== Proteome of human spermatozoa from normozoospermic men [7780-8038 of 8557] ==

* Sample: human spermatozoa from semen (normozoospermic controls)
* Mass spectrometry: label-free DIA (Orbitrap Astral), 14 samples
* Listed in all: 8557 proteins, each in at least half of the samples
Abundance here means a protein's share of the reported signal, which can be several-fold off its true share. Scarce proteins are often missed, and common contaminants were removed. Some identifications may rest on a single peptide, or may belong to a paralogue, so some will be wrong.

Translation machinery-associated protein 16 (TMA16): 2.7 ppm, seen in 10 of 14; Ral guanine nucleotide dissociation stimulator-like 3 (RGL3): 2.7 ppm, seen in 9 of 14; HAUS augmin-like complex subunit 6 (HAUS6): 2.6 ppm; Integrin alpha-2 (ITGA2): 2.6 ppm, seen in 13 of 14; Metalloreductase STEAP3 (STEAP3): 2.6 ppm, seen in 13 of 14; GDNF family receptor alpha-1 (GFRA1): 2.6 ppm, seen in 13 of 14; Notch homolog 2 N-terminal-like protein B (NOTCH2NLB/NOTCH2NLC/NOTCH2NLA): 2.6 ppm; Protein NipSnap homolog 3B (NIPSNAP3B): 2.6 ppm, seen in 10 of 14; Elafin (PI3): 2.6 ppm, seen in 11 of 14.
Meiotic recombination protein DMC1/LIM15 homolog (DMC1): 2.6 ppm, seen in 8 of 14; E3 ubiquitin-protein ligase LNX (LNX1): 2.6 ppm, seen in 10 of 14; Bromodomain-containing protein 8 (BRD8): 2.6 ppm, seen in 13 of 14; Ceramide synthase 5 (CERS5): 2.6 ppm, seen in 9 of 14; Spindlin-1 (SPIN1): 2.6 ppm, seen in 11 of 14; HLA class II histocompatibility antigen, DQ beta 1 chain (HLA-DQB1): 2.6 ppm, seen in 10 of 14; DCN1-like protein 3 (DCUN1D3): 2.6 ppm, seen in 13 of 14; KICSTOR complex protein kaptin (KPTN): 2.6 ppm, seen in 10 of 14; Regulator of G-protein signaling 3 (RGS3): 2.6 ppm, seen in 11 of 14.
ARL14 effector protein (ARL14EP): 2.6 ppm; 6-phosphofructo-2-kinase/fructose-2,6-bisphosphatase 3 (PFKFB3): 2.6 ppm, seen in 13 of 14; Tensin-3 (TNS3): 2.6 ppm; Ankycorbin (RAI14): 2.6 ppm; Large ribosomal subunit protein uL29m (MRPL47): 2.6 ppm; RNA-binding protein 4 (RBM4): 2.6 ppm, seen in 13 of 14; Melanoma-associated antigen B2 (MAGEB2): 2.6 ppm, seen in 10 of 14; Beta-defensin 1 (DEFB1): 2.6 ppm, seen in 9 of 14; Mediator of RNA polymerase II transcription subunit 23 (MED23): 2.6 ppm.
Interleukin-20 receptor subunit alpha (IL20RA): 2.6 ppm, seen in 11 of 14; Notchless protein homolog 1 (NLE1): 2.6 ppm, seen in 9 of 14; Solute carrier family 35 member F5 (SLC35F5): 2.6 ppm, seen in 11 of 14; Protein FAN (NSMAF): 2.6 ppm; Bifunctional polynucleotide phosphatase/kinase (PNKP): 2.6 ppm, seen in 13 of 14; Synaptotagmin-17 (SYT17): 2.6 ppm, seen in 12 of 14; tRNA (guanine(27)-N(2))-dimethyltransferase (TRMT1L): 2.6 ppm, seen in 13 of 14; Exosome complex component RRP46 (EXOSC5): 2.5 ppm, seen in 13 of 14; mRNA turnover protein 4 homolog (MRTO4): 2.5 ppm, seen in 7 of 14.
Biogenesis of lysosome-related organelles complex 1 subunit 3 (BLOC1S3): 2.5 ppm, seen in 10 of 14; Protein LMBR1L (LMBR1L): 2.5 ppm; MIF4G domain-containing protein (MIF4GD): 2.5 ppm; Cystathionine beta-synthase (CBS): 2.5 ppm, seen in 12 of 14; Membrane-associated phosphatidylinositol transfer protein 2 (PITPNM2): 2.5 ppm, seen in 13 of 14; Agouti-signaling protein (ASIP): 2.5 ppm, seen in 10 of 14; Mortality factor 4-like protein 1 (MORF4L1): 2.5 ppm; WD repeat- and FYVE domain-containing protein 4 (WDFY4): 2.5 ppm, seen in 10 of 14; Coiled-coil domain-containing protein 13 (CCDC13): 2.5 ppm, seen in 10 of 14.
Neurofascin (NFASC): 2.5 ppm, seen in 11 of 14; Coiled-coil and C2 domain-containing protein 2A (CC2D2A): 2.5 ppm, seen in 11 of 14; Lebercilin (LCA5): 2.5 ppm, seen in 13 of 14; Integrin beta-4 (ITGB4): 2.5 ppm, seen in 13 of 14; EMILIN-2 (EMILIN2): 2.5 ppm, seen in 9 of 14; CDAN1-interacting nuclease 1 (CDIN1): 2.5 ppm, seen in 10 of 14; Alpha-1,3-mannosyl-glycoprotein 4-beta-N-acetylglucosaminyltransferase A (MGAT4A): 2.5 ppm, seen in 12 of 14; Large ribosomal subunit protein uL13m (MRPL13): 2.5 ppm, seen in 12 of 14; Beta-soluble NSF attachment protein (NAPB): 2.5 ppm, seen in 11 of 14.
Phosphatidate phosphatase LPIN3 (LPIN3): 2.5 ppm; Suppressor of cytokine signaling 2 (SOCS2): 2.5 ppm, seen in 12 of 14; Phosphatidylinositol N-acetylglucosaminyltransferase subunit P (PIGP): 2.5 ppm, seen in 9 of 14; Dedicator of cytokinesis protein 4 (DOCK4): 2.5 ppm; Chromodomain-helicase-DNA-binding protein 1-like (CHD1L): 2.5 ppm, seen in 12 of 14; 2-oxoglutarate dehydrogenase-like, mitochondrial (OGDHL): 2.5 ppm, seen in 13 of 14; FAST kinase domain-containing protein 4 (TBRG4): 2.5 ppm, seen in 13 of 14; Selenoprotein M (SELENOM): 2.5 ppm, seen in 13 of 14; Armadillo repeat-containing X-linked protein 5 (ARMCX5): 2.5 ppm, seen in 13 of 14.
Protein Smaug homolog 1 (SAMD4A): 2.5 ppm, seen in 12 of 14; AP-4 complex accessory subunit Tepsin (TEPSIN): 2.5 ppm, seen in 13 of 14; Homer protein homolog 2 (HOMER2): 2.5 ppm, seen in 13 of 14; Kinesin heavy chain isoform 5A (KIF5A): 2.5 ppm, seen in 9 of 14; Mediator of RNA polymerase II transcription subunit 4 (MED4): 2.5 ppm, seen in 12 of 14; Endogenous retrovirus group 3 member 1 Env polyprotein (ERV3-1): 2.5 ppm, seen in 8 of 14; Epidermal growth factor receptor (EGFR): 2.5 ppm, seen in 8 of 14; Leucine-rich repeat-containing protein 25 (LRRC25): 2.5 ppm, seen in 11 of 14; Transmembrane protein 131 (TMEM131): 2.5 ppm, seen in 9 of 14.
Protein PPP4R3C (PPP4R3C): 2.5 ppm, seen in 13 of 14; Matrix Gla protein (MGP): 2.5 ppm, seen in 11 of 14; Cell growth regulator with EF hand domain protein 1 (CGREF1): 2.4 ppm, seen in 12 of 14; Rho guanine nucleotide exchange factor 28 (ARHGEF28): 2.4 ppm, seen in 12 of 14; Transmembrane protein 234 (TMEM234): 2.4 ppm, seen in 10 of 14; Endoplasmic reticulum aminopeptidase 2 (ERAP2): 2.4 ppm, seen in 11 of 14; Lysophospholipase D GDPD3 (GDPD3): 2.4 ppm, seen in 11 of 14; NADPH oxidase activator 1 (NOXA1): 2.4 ppm, seen in 10 of 14; Probable methyltransferase-like protein 25 (METTL25): 2.4 ppm.
BLOC-2 complex member HPS5 (HPS5): 2.4 ppm; THO complex subunit 2 (THOC2): 2.4 ppm; Histone acetyltransferase KAT8 (KAT8): 2.4 ppm, seen in 9 of 14; TRIO and F-actin-binding protein (TRIOBP): 2.4 ppm, seen in 13 of 14; Arylsulfatase G (ARSG): 2.4 ppm, seen in 10 of 14; Kallikrein-10 (KLK10): 2.4 ppm, seen in 8 of 14; Puratrophin-1 (PLEKHG4): 2.4 ppm, seen in 11 of 14; EF-hand calcium-binding domain-containing protein 7 (EFCAB7): 2.4 ppm, seen in 12 of 14; Arylsulfatase K (ARSK): 2.4 ppm, seen in 11 of 14.
Syntenin-2 (SDCBP2): 2.4 ppm, seen in 10 of 14; 6-pyruvoyl tetrahydrobiopterin synthase (PTS): 2.4 ppm, seen in 9 of 14; Ras-related protein Rab-40C (RAB40C): 2.4 ppm, seen in 9 of 14; Centriolin (CNTRL): 2.4 ppm; Tyrosine-protein kinase JAK2 (JAK2): 2.4 ppm, seen in 10 of 14; Citron Rho-interacting kinase (CIT): 2.4 ppm, seen in 12 of 14; DNA topoisomerase 3-beta-1 (TOP3B): 2.4 ppm; AP-1 complex-associated regulatory protein (AP1AR): 2.4 ppm, seen in 9 of 14; Polypeptide N-acetylgalactosaminyltransferase 10 (GALNT10): 2.4 ppm, seen in 10 of 14.
Calmodulin-regulated spectrin-associated protein 3 (CAMSAP3): 2.4 ppm, seen in 11 of 14; Integral membrane protein GPR180 (GPR180): 2.4 ppm, seen in 13 of 14; Plexin-A2 (PLXNA2): 2.4 ppm, seen in 9 of 14; Constitutive coactivator of PPAR-gamma-like protein 2 (FAM120C): 2.4 ppm, seen in 12 of 14; Disabled homolog 2 (DAB2): 2.4 ppm, seen in 12 of 14; NAD-dependent protein deacetylase sirtuin-1 (SIRT1): 2.4 ppm, seen in 11 of 14; Coronin-6 (CORO6): 2.4 ppm, seen in 8 of 14; UBX domain-containing protein 7 (UBXN7): 2.4 ppm, seen in 12 of 14; Neurensin-2 (NRSN2): 2.4 ppm, seen in 10 of 14.
SWI/SNF-related matrix-associated actin-dependent regulator of chromatin subfamily D member 2 (SMARCD2): 2.4 ppm, seen in 9 of 14; NIPA-like protein 2 (NIPAL2): 2.4 ppm, seen in 9 of 14; Proteoglycan 3 (PRG3): 2.4 ppm, seen in 7 of 14; Plakophilin-4 (PKP4): 2.3 ppm; Leukocyte immunoglobulin-like receptor subfamily B member 2 (LILRB2): 2.3 ppm, seen in 10 of 14; Phospholipid scramblase 3 (PLSCR3): 2.3 ppm, seen in 9 of 14; Fatty acid-binding protein 12 (FABP12): 2.3 ppm, seen in 11 of 14; PDZ and LIM domain protein 4 (PDLIM4): 2.3 ppm, seen in 12 of 14; GRAM domain-containing protein 2B (GRAMD2B): 2.3 ppm, seen in 10 of 14.
Inactive tyrosine-protein kinase 7 (PTK7): 2.3 ppm, seen in 11 of 14; Coiled-coil domain-containing protein 30 (CCDC30): 2.3 ppm, seen in 13 of 14; ATP-dependent RNA helicase TDRD9 (TDRD9): 2.3 ppm, seen in 11 of 14; Putative POTE ankyrin domain family member M (POTEM/POTEH/POTEG): 2.3 ppm, seen in 11 of 14; APC membrane recruitment protein 2 (AMER2): 2.3 ppm, seen in 10 of 14; Disabled homolog 2-interacting protein (DAB2IP): 2.3 ppm, seen in 13 of 14; Zinc finger protein 638 (ZNF638): 2.3 ppm; Glycine amidinotransferase, mitochondrial (GATM): 2.3 ppm, seen in 11 of 14; Sorting nexin-22 (SNX22): 2.3 ppm, seen in 12 of 14.
Deleted in azoospermia protein 2 (DAZ2/DAZ4/DAZ1/…): 2.3 ppm, seen in 9 of 14; Mitogen-activated protein kinase 11 (MAPK11): 2.3 ppm, seen in 11 of 14; Sodium/hydrogen exchanger 7 (SLC9A7): 2.3 ppm, seen in 11 of 14; Rho GTPase-activating protein 45 (ARHGAP45): 2.3 ppm, seen in 9 of 14; Sentrin-specific protease 2 (SENP2): 2.3 ppm, seen in 11 of 14; Coiled-coil domain-containing protein 74B (CCDC74B): 2.3 ppm, seen in 11 of 14; Sterol regulatory element-binding protein 1 (SREBF1): 2.3 ppm, seen in 8 of 14; UBAP1-MVB12-associated (UMA)-domain containing protein 1 (UMAD1): 2.3 ppm; Endogenous retrovirus group K member 18 Pro protein (ERVK-18): 2.3 ppm, seen in 9 of 14.
Ras GTPase-activating protein nGAP (RASAL2): 2.3 ppm, seen in 12 of 14; RNA-binding protein 5 (RBM5): 2.3 ppm, seen in 9 of 14; Beta-1,3-glucosyltransferase (B3GLCT): 2.3 ppm, seen in 13 of 14; Putative glycine N-acyltransferase-like protein 1B (GLYATL1B): 2.3 ppm; Fibrillin-2 (FBN2): 2.3 ppm, seen in 13 of 14; Polyadenylate-binding protein 3 (PABPC3): 2.3 ppm, seen in 13 of 14; ATPase SWSAP1 (SWSAP1): 2.3 ppm, seen in 9 of 14; Chromobox protein homolog 5 (CBX5): 2.3 ppm, seen in 13 of 14; E3 ubiquitin-protein ligase CBL-C (CBLC): 2.3 ppm, seen in 11 of 14.
Polyadenylate-binding protein 1-like 2 (PABPC1L2A): 2.3 ppm, seen in 12 of 14; Bone morphogenetic protein 7 (BMP7): 2.3 ppm, seen in 11 of 14; Activator of basal transcription 1 (ABT1): 2.3 ppm, seen in 8 of 14; Histone H1.10 (H1-10): 2.3 ppm, seen in 11 of 14; TATA-binding protein-associated factor 172 (BTAF1): 2.3 ppm; Uncharacterized protein C11orf52 (C11orf52): 2.3 ppm, seen in 10 of 14; Ras and Rab interactor 2 (RIN2): 2.3 ppm, seen in 12 of 14; Selenocysteine insertion sequence-binding protein 2-like (SECISBP2L): 2.3 ppm, seen in 11 of 14; Protein O-mannosyl-transferase TMEM260 (TMEM260): 2.3 ppm, seen in 13 of 14.
Osteopontin (SPP1): 2.3 ppm, seen in 11 of 14; DNA polymerase beta (POLB): 2.3 ppm, seen in 11 of 14; Receptor-interacting serine/threonine-protein kinase 3 (RIPK3): 2.3 ppm, seen in 13 of 14; Retinoblastoma-associated protein (RB1): 2.3 ppm, seen in 10 of 14; Protein THEMIS2 (THEMIS2): 2.3 ppm, seen in 9 of 14; Plexin-C1 (PLXNC1): 2.3 ppm, seen in 13 of 14; Protein lin-28 homolog B (LIN28B): 2.2 ppm, seen in 9 of 14; 3-hydroxyanthranilate 3,4-dioxygenase (HAAO): 2.2 ppm, seen in 11 of 14; Protein phosphatase 1 regulatory subunit 35 (PPP1R35): 2.2 ppm, seen in 9 of 14.
RNA polymerase-associated protein RTF1 homolog (RTF1): 2.2 ppm, seen in 11 of 14; Ras-related protein Rab-37 (RAB37): 2.2 ppm, seen in 8 of 14; Peroxisomal trans-2-enoyl-CoA reductase (PECR): 2.2 ppm, seen in 8 of 14; BUB3-interacting and GLEBS motif-containing protein ZNF207 (ZNF207): 2.2 ppm, seen in 12 of 14; Plasmolipin (PLLP): 2.2 ppm, seen in 11 of 14; Guanine nucleotide exchange factor DBS (MCF2L): 2.2 ppm, seen in 10 of 14; Diacylglycerol kinase zeta (DGKZ): 2.2 ppm, seen in 10 of 14; Fibronectin type III domain-containing protein 3B (FNDC3B): 2.2 ppm, seen in 13 of 14; Exosome complex component RRP45 (EXOSC9): 2.2 ppm, seen in 13 of 14.
Rho GTPase-activating protein 32 (ARHGAP32): 2.2 ppm, seen in 11 of 14; CD302 antigen (CD302): 2.2 ppm, seen in 12 of 14; Rootletin (CROCC): 2.2 ppm; Metallothionein-2 (MT2A/MT1A/MT1G/…): 2.2 ppm, seen in 8 of 14; Splicing factor 3A subunit 2 (SF3A2): 2.2 ppm, seen in 11 of 14; Xylosyl- and glucuronyltransferase LARGE2 (LARGE2): 2.2 ppm, seen in 10 of 14; 4-hydroxyphenylpyruvate dioxygenase (HPD): 2.2 ppm, seen in 11 of 14; Transforming growth factor beta-3 proprotein (TGFB3): 2.2 ppm, seen in 12 of 14; Protein Mis18-beta (OIP5): 2.2 ppm, seen in 11 of 14.
Tripartite motif-containing protein 46 (TRIM46): 2.2 ppm, seen in 12 of 14; Protein zwilch homolog (ZWILCH): 2.2 ppm, seen in 13 of 14; C-X-C motif chemokine 17 (CXCL17): 2.2 ppm, seen in 11 of 14; GATOR1 complex protein DEPDC5 (DEPDC5): 2.2 ppm, seen in 12 of 14; RNA-binding protein 45 (RBM45): 2.2 ppm, seen in 8 of 14; A-kinase anchor protein 17A (AKAP17A): 2.2 ppm, seen in 10 of 14; CTD small phosphatase-like protein (CTDSPL): 2.2 ppm, seen in 10 of 14; SWI/SNF-related matrix-associated actin-dependent regulator of chromatin subfamily E member 1 (SMARCE1): 2.2 ppm, seen in 13 of 14; Melanoma-associated antigen D4 (MAGED4): 2.2 ppm, seen in 7 of 14.
GTPase-activating Rap/Ran-GAP domain-like protein 3 (GARNL3): 2.2 ppm, seen in 12 of 14; Exonuclease 3'-5' domain-containing protein 2 (EXD2): 2.2 ppm; Transmembrane protein 121B (TMEM121B): 2.2 ppm, seen in 9 of 14; Laminin subunit gamma-2 (LAMC2): 2.2 ppm; Collagen alpha-1(XIV) chain (COL14A1): 2.2 ppm, seen in 12 of 14; Evolutionarily conserved signaling intermediate in Toll pathway, mitochondrial (ECSIT): 2.2 ppm, seen in 9 of 14; Taste receptor type 2 member 40 (TAS2R40): 2.2 ppm, seen in 11 of 14; RING finger protein 148 (RNF148): 2.2 ppm, seen in 11 of 14; Tubulin beta 8B (TUBB8B): 2.2 ppm, seen in 13 of 14.
Cytoplasmic phosphatidylinositol transfer protein 1 (PITPNC1): 2.1 ppm, seen in 8 of 14; Desmin (DES): 2.1 ppm, seen in 9 of 14; Solute carrier family 22 member 23 (SLC22A23): 2.1 ppm, seen in 10 of 14; Peptidoglycan recognition protein 1 (PGLYRP1): 2.1 ppm, seen in 8 of 14; Enoyl-CoA hydratase domain-containing protein 2, mitochondrial (ECHDC2): 2.1 ppm, seen in 11 of 14; DnaJ homolog subfamily B member 14 (DNAJB14): 2.1 ppm, seen in 10 of 14; Abscission/NoCut checkpoint regulator (ZFYVE19): 2.1 ppm, seen in 10 of 14; Splicing factor 1 (SF1): 2.1 ppm, seen in 13 of 14; MAD2L1-binding protein (MAD2L1BP): 2.1 ppm, seen in 7 of 14.
Zinc finger C3HC-type protein 1 (ZC3HC1): 2.1 ppm, seen in 12 of 14; Ankyrin repeat domain-containing protein 7 (ANKRD7): 2.1 ppm, seen in 11 of 14; Synaptonemal complex protein 2 (SYCP2): 2.1 ppm, seen in 13 of 14; Calcium release-activated calcium channel protein 1 (ORAI1): 2.1 ppm, seen in 8 of 14; ADP-ribosylhydrolase ARH1 (ADPRH): 2.1 ppm, seen in 11 of 14; Lebercilin-like protein (LCA5L): 2.1 ppm, seen in 8 of 14; Synaptonemal complex central element protein 2 (SYCE2): 2.1 ppm, seen in 9 of 14; Dual oxidase 2 (DUOX2): 2.1 ppm, seen in 9 of 14; Cleavage and polyadenylation specificity factor subunit 4 (CPSF4): 2.1 ppm, seen in 12 of 14.
Ankyrin repeat and SAM domain-containing protein 3 (ANKS3): 2.1 ppm, seen in 9 of 14; Dual serine/threonine and tyrosine protein kinase (DSTYK): 2.1 ppm, seen in 7 of 14; Nuclear body protein SP140 (SP140): 2.1 ppm, seen in 10 of 14; Double-stranded RNA-binding protein Staufen homolog 2 (STAU2): 2.1 ppm, seen in 9 of 14; Bromodomain adjacent to zinc finger domain protein 1A (BAZ1A): 2.1 ppm, seen in 13 of 14; Plakophilin-2 (PKP2): 2.1 ppm, seen in 9 of 14; Cadherin EGF LAG seven-pass G-type receptor 2 (CELSR2): 2.1 ppm, seen in 9 of 14; Protein unc-13 homolog D (UNC13D): 2.1 ppm, seen in 11 of 14; Protein fem-1 homolog B (FEM1B): 2.1 ppm, seen in 13 of 14.
Aldehyde dehydrogenase X, mitochondrial (ALDH1B1): 2.1 ppm, seen in 9 of 14; HEAT repeat-containing protein 1 (HEATR1): 2.1 ppm, seen in 12 of 14; Leucine-rich repeat-containing protein 58 (LRRC58): 2.1 ppm, seen in 13 of 14; Leucine-rich repeat protein 1 (LRR1): 2.1 ppm, seen in 8 of 14; Ras-related protein Rab-33A (RAB33A): 2.1 ppm, seen in 11 of 14; Secreted frizzled-related protein 2 (SFRP2): 2.1 ppm, seen in 7 of 14; E3 ubiquitin-protein ligase SH3RF2 (SH3RF2): 2.1 ppm, seen in 12 of 14; Testis-specific Y-encoded-like protein 1 (TSPYL1): 2.1 ppm, seen in 7 of 14; Neuronal membrane glycoprotein M6-a (GPM6A): 2.1 ppm, seen in 10 of 14.
Protein amnionless (AMN): 2.1 ppm, seen in 10 of 14; Mitogen-activated protein kinase kinase kinase 3 (MAP3K3): 2.1 ppm, seen in 11 of 14; Mitochondrial potassium channel (CCDC51): 2.1 ppm; Transmembrane protein 62 (TMEM62): 2.1 ppm, seen in 9 of 14; SAGA-associated factor 29 (SGF29): 2.1 ppm, seen in 10 of 14; Large ribosomal subunit protein uL11m (MRPL11): 2.1 ppm, seen in 11 of 14; Ubiquilin-2 (UBQLN2): 2.1 ppm, seen in 12 of 14; Toll-like receptor 3 (TLR3): 2.1 ppm, seen in 12 of 14; V-type proton ATPase subunit d 2 (ATP6V0D2): 2.1 ppm, seen in 11 of 14.
Receptor-type tyrosine-protein phosphatase N2 (PTPRN2): 2.1 ppm, seen in 13 of 14; M-phase phosphoprotein 8 (MPHOSPH8): 2 ppm, seen in 12 of 14; Excitatory amino acid transporter 3 (SLC1A1): 2 ppm, seen in 13 of 14; Gametocyte-specific factor 1 (GTSF1): 2 ppm, seen in 10 of 14; E3 ubiquitin-protein ligase SMURF2 (SMURF2): 2 ppm, seen in 8 of 14; Glutamate dehydrogenase 2, mitochondrial (GLUD2): 2 ppm, seen in 11 of 14; Endonuclease V (ENDOV): 2 ppm, seen in 9 of 14; Transmembrane protein 267 (TMEM267): 2 ppm, seen in 10 of 14; Sterile alpha motif domain-containing protein 9 (SAMD9): 2 ppm, seen in 13 of 14.
Dynein axonemal heavy chain 5 (DNAH5): 2 ppm, seen in 12 of 14; Transmembrane protein 183A (TMEM183A): 2 ppm, seen in 8 of 14; Centrosomal protein of 170 kDa protein B (CEP170B): 2 ppm, seen in 12 of 14; Protein-tyrosine kinase 6 (PTK6): 2 ppm, seen in 8 of 14; TP53-binding protein 1 (TP53BP1): 2 ppm, seen in 10 of 14; A-kinase anchor protein 8-like (AKAP8L): 2 ppm; Transmembrane protein 176B (TMEM176B): 2 ppm, seen in 12 of 14.